# Pseudomonas aeruginosa PA0667 – LysM domain-containing protein

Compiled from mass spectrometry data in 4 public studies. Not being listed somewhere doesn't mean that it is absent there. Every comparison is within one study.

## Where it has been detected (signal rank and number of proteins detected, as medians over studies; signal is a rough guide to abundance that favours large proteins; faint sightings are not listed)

- cultured cells	rank 1800 of 3300 (1 study)
- cultured cells (Pseudomonas aeruginosa with Pseudomonas phage phiKZ)	rank 1800 of 3000 (2 studies, 1700 to 1800)

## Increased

- Pseudomonas aeruginosa clinical isolate LESB58 grown in cation-adjusted Mueller-Hinton broth; carbenicillin (4 h) vs untreated 4 h control: 8.1-fold (n=4)

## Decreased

- Pseudomonas aeruginosa PAO1 cells grown in LB; 60 min vs 0 min after spectinomycin, in wild type: 2.2-fold (n=3)
- Pseudomonas aeruginosa PAO1 cells grown in LB; 60 min vs 0 min after spectinomycin, in lon disruption mutant: 2.6-fold (n=3)